# atp1b1a (Sodium/potassium-transporting ATPase subunit beta) in Danio rerio

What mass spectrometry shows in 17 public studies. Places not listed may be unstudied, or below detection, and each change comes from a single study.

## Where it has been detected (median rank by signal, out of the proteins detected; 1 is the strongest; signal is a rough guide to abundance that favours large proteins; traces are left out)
- ventricle  no. 270 of 5000 (1 study)
- atrium  no. 330 of 5300 (1 study)
- larval trunk  no. 390 of 5700 (1 study)
- heart  no. 200 of 1200 (1 study)
- eye  no. 370 of 2700 (1 study)
- gastrointestinal tract  no. 290 of 1700 (1 study)
- liver  no. 420 of 3000 (2 studies, 180 to 650)
- endothelial cells  no. 360 of 2000 (1 study)
- heart atrium  no. 240 of 830 (1 study)
- gut  no. 200 of 480 (1 study)
- heart ventricle  no. 200 of 440 (1 study)
- testis  no. 320 of 1100 (1 study)
- larva  no. 610 of 3700 (2 studies, 480 to 740)
- sperm  no. 730 of 4700 (1 study)
- PAC2 cells  no. 1000 of 6400 (1 study)

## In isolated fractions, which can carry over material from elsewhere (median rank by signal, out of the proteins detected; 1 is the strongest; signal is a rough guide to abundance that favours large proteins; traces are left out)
- skeletal muscle, mitochondria  no. 92 of 1100 (1 study)
- lens, nucleus  no. 300 of 1500 (1 study)
- lens, cortex  no. 380 of 1600 (1 study)